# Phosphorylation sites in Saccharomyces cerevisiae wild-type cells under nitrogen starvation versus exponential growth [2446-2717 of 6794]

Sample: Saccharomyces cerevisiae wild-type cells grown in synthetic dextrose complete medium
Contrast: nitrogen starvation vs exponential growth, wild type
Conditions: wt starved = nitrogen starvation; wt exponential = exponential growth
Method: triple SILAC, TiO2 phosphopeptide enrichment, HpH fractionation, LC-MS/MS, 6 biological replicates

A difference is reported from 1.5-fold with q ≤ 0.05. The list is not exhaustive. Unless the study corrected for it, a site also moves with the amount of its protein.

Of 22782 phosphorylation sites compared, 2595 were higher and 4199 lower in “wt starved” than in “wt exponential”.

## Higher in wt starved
symbol	site	protein id	protein name	fold	consistent replicates
LSP1	S6	Q12230	Sphingolipid long chain base-responsive protein LSP1	2x	5/5
ATG36	S65	P46983	Autophagy-related protein 36	2x	6/6
POA1	S59	P38218	ADP-ribose 1''-phosphate phosphatase	2x	6/6
TRF5	T611	P48561	Poly(A) RNA polymerase protein 1	2x	5/5
UPC2	T122	Q12151	Sterol uptake control protein 2	2x	6/6
ENT4	S195	Q07872	Epsin-4	2x	6/6
PIK1	S396	P39104	Phosphatidylinositol 4-kinase PIK1	2x	6/6
RTG1	S52	P32607	Retrograde regulation protein 1	2x	4/4
NTO1	S5	Q12311	NuA3 HAT complex component NTO1	2x	5/5
SWM1	S71	Q12379	Anaphase-promoting complex subunit SWM1	2x	2/2
AVT4	T51	P50944	Vacuolar amino acid transporter 4	2x	6/6
RIM15	S540	P43565	Serine/threonine-protein kinase RIM15	2x	6/6
MTC4	S411	P38335	Maintenance of telomere capping protein 4	2x	2/2
BOI1	S674	P38041	BEM1-interacting protein 1	2x	5/5
NPR1	S316	P22211	Nitrogen permease reactivator protein	2x	6/6
VAM3	S147	Q12241	Syntaxin VAM3	2x	3/3
MKS1	T546	P34072	Negative regulator of RAS-cAMP pathway	2x	5/5
MSB3	T143	P48566	GTPase-activating protein GYP3	2x	5/5
ULP2	S894	P40537	Ubiquitin-like-specific protease 2	2x	6/6
FYV8	S163	P46949	Protein FYV8	2x	6/6
YNR014W	S111	P53719	Uncharacterized protein YNR014W	2x	4/4
PZF1	S24	P39933	Transcription factor IIIA	2x	6/6
CUE5	S16	Q08412	Ubiquitin-binding protein CUE5	2x	3/3
PTR2	S52	P32901	Peptide transporter PTR2	2x	3/3
CWC22	S538	P53333	Pre-mRNA-splicing factor CWC22	2x	4/4
TIF3	S71	P34167	Eukaryotic translation initiation factor 4B	2x	6/6
RGA1	S776	P39083	Rho-type GTPase-activating protein 1	2x	5/5
EAF1	S841	Q06337	Chromatin modification-related protein EAF1	2x	6/6
TEM1	S235	P38987	Protein TEM1	2x	5/5
PBP1	S471	P53297	PAB1-binding protein 1	2x	3/3
NPR1	T330	P22211	Nitrogen permease reactivator protein	2x	2/2
CAN1	S4	P04817	Arginine permease CAN1	2x	6/6
TOS8	S268	P53147	Homeobox protein TOS8	2x	3/3
GIN4	S683	Q12263	Serine/threonine-protein kinase GIN4	2x	6/6
SIP1	S198	P32578	SNF1 protein kinase subunit beta-1	2x	6/6
AQY3	T292	P43549	Aquaglycerol porin AQY3	2x	2/2
COG4	S556	Q06096	Conserved oligomeric Golgi complex subunit 4	2x	6/6
INN1	S367	P53901	Ingression protein 1	2x	2/2
ATG32	S202	P40458	Autophagy-related protein 32	2x	3/3
MSB3	S141	P48566	GTPase-activating protein GYP3	2x	4/4
KEL1	S1003	P38853	Kelch repeat-containing protein 1	2x	6/6
PMD1	S989	P32634	Negative regulator of sporulation PMD1	2x	6/6
HBT1	S398	Q07653	Protein HBT1	2x	6/6
YDR387C	S296	Q04162	Probable metabolite transport protein YDR387C	2x	5/5
TPO4	T589	Q12256	Polyamine transporter 4	2x	2/2
YAP6	S175	Q03935	AP-1-like transcription factor YAP6	2x	5/5
DAL81	S754	P21657	Transcriptional activator protein DAL81	2x	2/2
HSP60	T470	P19882	Heat shock protein 60, mitochondrial	2x	6/6
SSZ1	S480	P38788	Ribosome-associated complex subunit SSZ1	2x	6/6
IPT1	S380	P38954	Inositolphosphotransferase 1	2x	6/6
SRO9	S55	P25567	RNA-binding protein SRO9	2x	2/2
ARX1	S579	Q03862	Probable metalloprotease ARX1	2x	4/4
RTG3	S240	P38165	Retrograde regulation protein 3	2x	4/4
AVO1	S554	Q08236	Target of rapamycin complex 2 subunit AVO1	2x	6/6
MAF1	S178	P41910	Repressor of RNA polymerase III transcription MAF1	2x	6/6
CTI6	S325	Q08923	Histone deacetylase complex subunit CTI6	2x	2/2
YVH1	S212	Q02256	Tyrosine-protein phosphatase YVH1	2x	5/5
ALR1	S79	Q08269	Magnesium transporter ALR1	2x	6/6
CDC25	S233	P04821	Cell division control protein 25	2x	5/5
RGT1	T214	P32862	Glucose transport transcription regulator RGT1	2x	4/4
ATG23	S438	Q06671	Autophagy-related protein 23	2x	5/5
YGL140C	S1212	P53120	Uncharacterized membrane protein YGL140C	2x	6/6
PIK1	T233	P39104	Phosphatidylinositol 4-kinase PIK1	2x	6/6
PPZ1	S265	P26570	Serine/threonine-protein phosphatase PP-Z1	2x	6/6
BSP1	S268	Q06604	F-actin capping regulator BSP1	2x	2/2
SSK2	S118	P53599	MAP kinase kinase kinase SSK2	2x	6/6
IVY1	S55	Q04934	Protein IVY1	2x	5/5
CHO2	S14	P05374	Phosphatidylethanolamine N-methyltransferase	2x	4/4
DOT6	T623	P40059	Transcriptional regulatory protein DOT6	2x	6/6
LAC1	S7	P28496	Ceramide synthase LAC1	2x	5/5
EPL1	T3	P43572	Enhancer of polycomb-like protein 1	2x	6/6
GCD11	T445	P32481	Eukaryotic translation initiation factor 2 subunit gamma	2x	4/4
YCL012C	S133	Q8J0M4	UPF0357 protein YCL012C	2x	6/6
RGC1	S915	Q06108	Regulator of the glycerol channel 1	2x	6/6
RHO4	T47	Q00246	GTP-binding protein RHO4	2x	6/6
ALY1	S873 and/or S876	P36117	Arrestin-related trafficking adapter 6	2x	2/2
SPT20	S433	P50875	SAGA complex subunit SPT20	2x	3/3
NVJ2	T530	Q06833	Nucleus-vacuole junction protein 2	2x	3/3
JIP4	S722	Q03361	Uncharacterized protein JIP4	2x	2/2
KNS1	S247	P32350	Dual specificity protein kinase KNS1	2x	4/4
CDC25	S629	P04821	Cell division control protein 25	2x	6/6
APL2	S699	P36000	AP-1 complex subunit beta-1	2x	4/4
OSH3	S452	P38713	Oxysterol-binding protein homolog 3	2x	6/6
PRK1	T537	P40494	Actin-regulating kinase PRK1	2x	6/6
APL3	S737	P38065	AP-2 complex subunit alpha	2x	6/6
JIP4	S718	Q03361	Uncharacterized protein JIP4	2x	6/6
KNS1	S280	P32350	Dual specificity protein kinase KNS1	2x	4/4
MON1	S82	P53129	Vacuolar fusion protein MON1	2x	6/6
SET2	S718	P46995	Histone-lysine N-methyltransferase, H3 lysine-36 specific	2x	6/6
DOS2	S27	P54858	Protein DOS2	2x	6/6
RAX1	S129	Q08760	Bud site selection protein RAX1	2x	6/6
SUI3	S154	P09064	Eukaryotic translation initiation factor 2 subunit beta	2x	6/6
FUI1	S42	P38196	Uridine permease	2x	6/6
MAF1	S177	P41910	Repressor of RNA polymerase III transcription MAF1	2x	2/2
CIN5	S196	P40917	AP-1-like transcription factor YAP4	2x	6/6
CHO2	S9	P05374	Phosphatidylethanolamine N-methyltransferase	2x	4/4
RSF1	T40	Q05043	Respiration factor 1	2x	6/6
PDR16	S348	P53860	Phosphatidylinositol transfer protein PDR16	2x	6/6
PGD1	S191	P40356	Mediator of RNA polymerase II transcription subunit 3	2x	6/6
MAM3	S578	Q12296	Protein MAM3	2x	6/6
ROG3	S537	P43602	Protein ROG3	2x	6/6
PSP2	T333	P50109	Protein PSP2	2x	5/5
CIN5	S85	P40917	AP-1-like transcription factor YAP4	2x	6/6
LRE1	S471	P25579	Laminarase-resistance protein LRE1	2x	5/5
SMI1	S389	P32566	Cell wall assembly regulator SMI1	2x	6/6
HAP5	S7	Q02516	Transcriptional activator HAP5	2x	6/6
SYT1	S395	Q06836	Arf guanine nucleotide exchange factor SYT1	2x	6/6
MKS1	T128	P34072	Negative regulator of RAS-cAMP pathway	2x	6/6
MTC1	S46	P47018	Maintenance of telomere capping protein 1	2x	2/2
SAP155	S55	P43612	SIT4-associating protein SAP155	2x	6/6
YPL247C	S12	Q12523	WD repeat-containing protein YPL247C	2x	6/6
SUI3	S40	P09064	Eukaryotic translation initiation factor 2 subunit beta	2x	6/6
URA2	S1844	P07259	Multifunctional protein URA2	2x	3/3
SOK2	S297	P53438	Protein SOK2	2x	6/6
RTS2	S148	P40962	Zinc finger protein RTS2	2x	5/5
FAB1	S197	P34756	1-phosphatidylinositol 3-phosphate 5-kinase FAB1	2x	6/6
RAD52	S226	P06778	DNA repair and recombination protein RAD52	2x	6/6
TAF12	T141	Q03761	SAGA complex/transcription factor TFIID complex subunit TAF12	2x	6/6
PSP1	S69	P50896	Protein PSP1	2x	5/5
SEG1	S100	Q04279	Eisosome protein SEG1	2x	6/6
SRO9	T88	P25567	RNA-binding protein SRO9	2x	5/5
ALY2	S887	P47029	Arrestin-related trafficking adapter 3	2x	2/2
MIL1	S406	P43564	Probable lipase MIL1	2x	2/2
CMR1	S99	Q12510	DNA damage-binding protein CMR1	2x	6/6
DCP2	S743	P53550	m7GpppN-mRNA hydrolase	2x	6/6
ATG1	S635	P53104	Serine/threonine-protein kinase ATG1	2x	5/5
NPT1	S420	P39683	Nicotinate phosphoribosyltransferase	2x	6/6
DCS1	T66	Q06151	m7GpppX diphosphatase	2x	6/6
RAS1	S198	P01119	Ras-like protein 1	2x	6/6
PCL7	S44	P40186	PHO85 cyclin-7	2x	5/5
DOS2	S281	P54858	Protein DOS2	2x	6/6
SIP1	S209	P32578	SNF1 protein kinase subunit beta-1	2x	6/6
EGH1	S617	P40566	Ergosteryl-beta-glucosidase	2x	2/2
BAP2	S9	P38084	Leu/Val/Ile amino-acid permease	2x	6/6
PAB1	S247	P04147	Polyadenylate-binding protein, cytoplasmic and nuclear	2x	4/4
EIS1	S5	Q05050	Eisosome protein 1	2x	6/6

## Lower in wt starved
gene	site	accession	protein name	fold	consistent replicates
GAT1	S295	P43574	Transcriptional regulatory protein GAT1	2.7x	2/2
PDS1	S292	P40316	Securin	2.7x	6/6
RGD3	T738	P38870	Rho-GTPase-activating protein RGD3	2.7x	3/3
RDL2	T19	Q08742	Thiosulfate sulfurtransferase RDL2, mitochondrial	2.7x	4/4
FPK1	T155	P53739	Flippase kinase 1	2.7x	6/6
ECM7	T376	Q06200	Protein ECM7	2.7x	5/5
ASE1	T675	P50275	Anaphase spindle elongation protein	2.7x	2/2
ASE1	T855	P50275	Anaphase spindle elongation protein	2.7x	5/5
SPO12	S118	P17123	Sporulation-specific protein 12	2.7x	6/6
SWE1	S136	P32944	Mitosis inhibitor protein kinase SWE1	2.7x	6/6
RTT106	S331	P40161	Histone chaperone RTT106	2.7x	6/6
MUK1	S163	Q02866	Protein MUK1	2.7x	4/4
PUF3	S117	Q07807	mRNA-binding protein PUF3	2.7x	5/5
STE20	S224	Q03497	Serine/threonine-protein kinase STE20	2.7x	6/6
PSR1	S61	Q07800	Phosphatase PSR1	2.7x	3/3
THI7	S572	Q05998	Thiamine transporter	2.7x	4/4
MRD1	S246	Q06106	Multiple RNA-binding domain-containing protein 1	2.7x	5/5
FRA1	S27	Q07825	Putative Xaa-Pro aminopeptidase FRA1	2.7x	6/6
STP1	S136	Q00947	Transcription factor STP1	2.7x	3/3
BCK1	T707	Q01389	Serine/threonine-protein kinase BCK1/SLK1/SSP31	2.7x	5/5
AIM44	S749	Q99299	Altered inheritance of mitochondria protein 44	2.7x	2/2
STT4	T470	P37297	Phosphatidylinositol 4-kinase STT4	2.7x	6/6
PAL1	S197	Q05518	Protein PAL1	2.7x	6/6
RQC1	S64	Q05468	Ribosome quality control complex subunit 1	2.7x	2/2
VBA4	S160	Q04602	Vacuolar basic amino acid transporter 4	2.7x	5/5
VHS3	S181	Q08438	Phosphopantothenoylcysteine decarboxylase subunit VHS3	2.7x	5/5
CLA4	T492	P48562	Serine/threonine-protein kinase CLA4	2.7x	3/3
ATC1	S101	Q04005	Protein ATC1/LIC4	2.7x	4/4
BUD6	S143	P41697	Bud site selection protein 6	2.7x	6/6
YEL1	S283	P34225	Guanine-nucleotide exchange factor YEL1	2.7x	6/6
NOT3	T367	P06102	General negative regulator of transcription subunit 3	2.7x	6/6
STB3	S345	Q12427	Protein STB3	2.7x	6/6
SAK1	S721	P38990	SNF1-activating kinase 1	2.7x	4/4
SLD2	S128	P34252	DNA replication regulator SLD2	2.7x	6/6
YOR1	S43	P53049	Oligomycin resistance ATP-dependent permease YOR1	2.7x	3/3
BUD6	T203	P41697	Bud site selection protein 6	2.7x	6/6
GIC2	T229	Q06648	GTPase-interacting component 2	2.7x	6/6
BIM1	T251	P40013	Protein BIM1	2.7x	2/2
FAR1	T324	P21268	Cyclin-dependent kinase inhibitor FAR1	2.7x	6/6
CLN1	S533	P20437	G1/S-specific cyclin CLN1	2.7x	5/5
MCM4	S171	P30665	DNA replication licensing factor MCM4	2.7x	6/6
FRT1	S365	Q99332	Protein HPH1	2.7x	6/6
YJU2	S194	P28320	Splicing factor YJU2	2.7x	6/6
DOT6	T489	P40059	Transcriptional regulatory protein DOT6	2.7x	4/4
BEM3	T219	P32873	GTPase-activating protein BEM3	2.7x	4/4
DNF2	T70	Q12675	Phospholipid-transporting ATPase DNF2	2.7x	6/6
YMR102C	T102	Q03177	WD repeat-containing protein YMR102C	2.7x	6/6
PLM2	S109	Q04383	Protein PLM2	2.7x	2/2
SEC16	S674	P48415	COPII coat assembly protein SEC16	2.7x	6/6
MTC1	S164	P47018	Maintenance of telomere capping protein 1	2.7x	6/6
SHE3	S348	P38272	SWI5-dependent HO expression protein 3	2.7x	6/6
FAB1	S11	P34756	1-phosphatidylinositol 3-phosphate 5-kinase FAB1	2.7x	2/2
NEW1	S125	Q08972	[NU+] prion formation protein 1	2.7x	6/6
SML1	T22	Q04964	Ribonucleotide reductase inhibitor protein SML1	2.7x	3/3
YJR141W	Y84	P47172	Uncharacterized protein YJR141W	2.7x	3/3
IRC8	T583	P47046	Uncharacterized protein IRC8	2.7x	2/2
CHZ1	S70	P40019	Histone H2A.Z-specific chaperone CHZ1	2.7x	6/6
TDA1	S543	Q03533	Serine/threonine-protein kinase TDA1	2.7x	6/6
AIM44	S711	Q99299	Altered inheritance of mitochondria protein 44	2.7x	6/6
TCO89	S549	Q08921	Target of rapamycin complex 1 subunit TCO89	2.7x	3/3
VHS2	S299	P40463	Protein VHS2	2.6x	4/4
PKH3	S472	Q03306	Serine/threonine-protein kinase PKH3	2.6x	2/2
SIP1	S133	P32578	SNF1 protein kinase subunit beta-1	2.6x	6/6
KRE33	S1007	P53914	RNA cytidine acetyltransferase	2.6x	6/6
HLR1	S43	Q04429	Protein HLR1	2.6x	5/5
BUD6	S547	P41697	Bud site selection protein 6	2.6x	4/4
AQY3	S107	P43549	Aquaglycerol porin AQY3	2.6x	6/6
BUL1	S56	P48524	Ubiquitin ligase-binding protein BUL1	2.6x	6/6
NOT5	S278	Q12514	General negative regulator of transcription subunit 5	2.6x	4/4
AVT4	S88	P50944	Vacuolar amino acid transporter 4	2.6x	5/5
YSP2	S121	Q06681	Membrane-anchored lipid-binding protein YSP2	2.6x	3/3
YEL043W	S792	P32618	Uncharacterized protein YEL043W	2.6x	4/4
PDS1	T119	P40316	Securin	2.6x	2/2
SUB1	T194	P54000	RNA polymerase II transcriptional coactivator SUB1	2.6x	6/6
STP3	S19	Q05937	Zinc finger protein STP3	2.6x	4/4
MIG1	T280	P27705	Regulatory protein MIG1	2.6x	6/6
SEC31	T951	P38968	Protein transport protein SEC31	2.6x	2/2
LHP1	S264	P33399	La protein homolog	2.6x	6/6
YEL1	S297	P34225	Guanine-nucleotide exchange factor YEL1	2.6x	6/6
RIF1	S159	P29539	Telomere length regulator protein RIF1	2.6x	6/6
SLK19	T265	Q08581	Kinetochore protein SLK19	2.6x	6/6
PET9	S162	P18239	ADP,ATP carrier protein 2	2.6x	2/2
BUL1	S58	P48524	Ubiquitin ligase-binding protein BUL1	2.6x	6/6
TPO3	S106	Q06451	Polyamine transporter 3	2.6x	6/6
PPS1	T664	P38148	Dual specificity protein phosphatase PPS1	2.6x	6/6
RCK2	T379	P38623	Serine/threonine-protein kinase RCK2	2.6x	6/6
YBT1	S944	P32386	ATP-dependent bile acid permease	2.6x	6/6
PHO23	S267	P50947	Transcriptional regulatory protein PHO23	2.6x	2/2
SPT21	S163	P35209	Protein SPT21	2.6x	3/3
SLA2	S313	P33338	Protein SLA2	2.6x	6/6
TGL4	S713	P36165	Triacylglycerol lipase 4	2.6x	6/6
KIN2	T629	P13186	Serine/threonine-protein kinase KIN2	2.6x	6/6
MRC1	S965	P25588	Mediator of replication checkpoint protein 1	2.6x	6/6
VHS2	S4	P40463	Protein VHS2	2.6x	5/5
SGT2	T308	Q12118	Small glutamine-rich tetratricopeptide repeat-containing protein 2	2.6x	6/6
HLR1	T17	Q04429	Protein HLR1	2.6x	6/6
VAN1	S44	P23642	Mannan polymerase I complex VAN1 subunit	2.6x	3/3
CDC20	S24	P26309	APC/C activator protein CDC20	2.6x	6/6
SSK1	T112	Q07084	Osmolarity two-component system protein SSK1	2.6x	4/4
STE3	S436	P06783	Pheromone a factor receptor	2.6x	3/3
IRA2	S1021	P19158	Inhibitory regulator protein IRA2	2.6x	6/6
GIC2	S235	Q06648	GTPase-interacting component 2	2.6x	5/5
PDX1	S41	P16451	Pyruvate dehydrogenase complex protein X component, mitochondrial	2.6x	5/5
TPS3	S235	P38426	Trehalose synthase complex regulatory subunit TPS3	2.6x	6/6
RRM3	S85	P38766	ATP-dependent DNA helicase RRM3	2.6x	5/5
VPS54	T6	Q12071	Vacuolar protein sorting-associated protein 54	2.6x	6/6
YER130C	S380	P39959	Zinc finger protein YER130C	2.6x	5/5
YEL043W	T709	P32618	Uncharacterized protein YEL043W	2.6x	6/6
HAA1	S238	Q12753	Transcriptional activator HAA1	2.6x	6/6
UTP11	T155	P34247	U3 small nucleolar RNA-associated protein 11	2.6x	3/3
TKL1	T364	P23254	Transketolase 1	2.6x	2/2
MPS1	T145	P54199	Serine/threonine-protein kinase MPS1	2.6x	6/6
BUD3	T1143	P25558	Bud site selection protein 3	2.6x	6/6
GYL1	T17	Q04322	Probable GTPase-activating protein GYL1	2.6x	6/6
DCP2	S853	P53550	m7GpppN-mRNA hydrolase	2.6x	3/3
PRP43	S8	P53131	Pre-mRNA-splicing factor ATP-dependent RNA helicase PRP43	2.6x	5/5
IES1	S574	P43579	Ino eighty subunit 1	2.6x	4/4
SWE1	T196	P32944	Mitosis inhibitor protein kinase SWE1	2.6x	4/4
BCD1	S216	P38772	Box C/D snoRNA protein 1	2.6x	5/5
TGL5	S645	Q12043	Triacylglycerol lipase 5	2.6x	6/6
BNI1	S826	P41832	Protein BNI1	2.6x	3/3
YNL050C	S113	P53952	Uncharacterized protein YNL050C	2.6x	6/6
SPA2	S1062	P23201	Protein SPA2	2.6x	6/6
RSC1	S664	P53236	Chromatin structure-remodeling complex subunit RSC1	2.6x	4/4
COS6	S16	P53344	Protein COS6	2.6x	6/6
REG1	S349	Q00816	Resistance to glucose repression protein 1	2.6x	6/6
RTT107	T615	P38850	Regulator of Ty1 transposition protein 107	2.6x	4/4
NRM1	T231	P53718	Transcription factor NRM1	2.6x	6/6
BAP2	S87	P38084	Leu/Val/Ile amino-acid permease	2.6x	6/6
SKO1	T226	Q02100	CRE-binding bZIP protein SKO1	2.6x	3/3
NET1	S785	P47035	Nucleolar protein NET1	2.6x	2/2
MRC1	S961	P25588	Mediator of replication checkpoint protein 1	2.6x	3/3
SIP1	S331	P32578	SNF1 protein kinase subunit beta-1	2.6x	6/6
MCM4	S87	P30665	DNA replication licensing factor MCM4	2.6x	4/4
AIM44	S358	Q99299	Altered inheritance of mitochondria protein 44	2.6x	3/3
RRP36	S53	Q12481	rRNA biogenesis protein RRP36	2.6x	5/5